== Plasmodium falciparum PFE0100w, RING finger protein PFE0100w ==

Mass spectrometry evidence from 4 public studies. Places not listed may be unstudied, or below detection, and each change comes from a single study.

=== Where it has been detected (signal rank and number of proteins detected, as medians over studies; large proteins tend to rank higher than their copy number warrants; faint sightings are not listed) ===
• gametocytes  rank 1700 of 4300 (1 study)
• cultured cells  rank 2400 of 3800 (2 studies, 2100 to 2600)
• asexual blood stage (Plasmodium falciparum with Homo sapiens)  rank 3400 of 5900 (1 study)

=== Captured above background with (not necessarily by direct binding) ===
• PhIL1-BirA-GFP with biotin vs wild-type 3D7 with biotin [streptavidin pull-downs from Plasmodium falciparum PfPhIL1-BirA-GFP blood-stage parasites vs streptavidin pull-downs from Plasmodium falciparum 3D7 blood-stage parasites]: 3.1x (n=2)